RHTO_03655 (Mitochondrial ATPase inhibitor, IATP) in Rhodotorula toruloides

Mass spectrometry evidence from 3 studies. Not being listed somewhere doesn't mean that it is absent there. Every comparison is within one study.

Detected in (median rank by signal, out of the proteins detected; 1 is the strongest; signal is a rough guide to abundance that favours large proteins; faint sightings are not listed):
cultured cells [rank 11 of 2800 (3 studies, 4 to 1200)]

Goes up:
Rhodotorula toruloides cells grown on xylose in batch bioreactors | 120 h stationary phase vs 48 h exponential phase | 1.6x (n=3)
Rhodotorula toruloides cells grown on xylose in batch bioreactors | 168 h late stationary phase vs 48 h exponential phase | 1.6x (n=3)